## Bacteroides thetaiotaomicron BT_2437 – DUF4136 domain-containing protein [Q8A510]

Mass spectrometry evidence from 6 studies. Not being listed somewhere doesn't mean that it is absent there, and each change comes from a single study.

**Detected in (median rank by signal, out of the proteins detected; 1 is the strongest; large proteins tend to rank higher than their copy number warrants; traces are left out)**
* cultured cells: no. 220 of 1900 (4 studies, 58 to 370)
* cultured cells (Bacteroides thetaiotaomicron with Agathobacter rectalis): no. 340 of 2000 (1 study)

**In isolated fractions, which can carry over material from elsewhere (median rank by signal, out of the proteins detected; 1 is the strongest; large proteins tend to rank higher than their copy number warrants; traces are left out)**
* cultured cells, outer membrane vesicles: no. 5 of 760 (1 study)
* cultured cells, membranes: no. 50 of 3200 (1 study)

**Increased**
* outer membrane vesicles from cultures of Bacteroides thetaiotaomicron VPI-5482; glucose-6-phosphate dehydrogenase (BT1221) deletion vs wild type: 3x (n=5)
* whole cells of Bacteroides thetaiotaomicron VPI-5482; BT1221 (G6PDH) deletion vs wild type: 6.3x (n=6)
* whole cells of Bacteroides thetaiotaomicron VPI-5482; rokA (glucokinase) deletion vs wild type: 5.6x (n=5)
* whole cells of Bacteroides thetaiotaomicron VPI-5482; rokA deletion in ppGpp0 background vs ppGpp0 alone: 2.4x (n=6)

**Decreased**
* Bacteroides thetaiotaomicron VPI-5482 cultures in minimal medium; mucin vs glucose as sole carbon source: 1.6x (n=3)
* whole cells of Bacteroides thetaiotaomicron VPI-5482; ppGpp0 in rokA deletion vs rokA deletion alone: 1.6x (n=5)